DNA replication licensing factor MCM6 (PF3D7_1355100) in Plasmodium falciparum [Q8IDF0]

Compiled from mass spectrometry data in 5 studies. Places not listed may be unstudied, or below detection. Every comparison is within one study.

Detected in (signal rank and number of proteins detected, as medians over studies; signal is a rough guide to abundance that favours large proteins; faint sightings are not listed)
- stage V gametocytes — rank 260 of 2300 (1 study)
- asexual blood stage (Plasmodium falciparum with Homo sapiens) — rank 1100 of 5900 (1 study)
- cultured cells (Plasmodium falciparum with Homo sapiens) — rank 1200 of 2500 (1 study)
- cultured cells — rank 1600 of 3800 (2 studies, 960 to 2300)
- gametocytes — rank 2100 of 4300 (1 study)

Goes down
- Plasmodium falciparum parasites in cultured human red blood cells, whole cell lysate; GID1 knockout vs wild type: 4.3x (n=5)
- Plasmodium falciparum parasites in cultured human red blood cells, whole cell lysate; GID2 knockout vs wild type: 6x (n=5)
- Plasmodium falciparum IGP2 gametocytes in cultured human red blood cells; DPL deletion vs wild type, day 9: 1.6x (n=4)
- Plasmodium falciparum IGP2 gametocytes in cultured human red blood cells; DPL deletion vs wild type, day 12: 4x (n=4)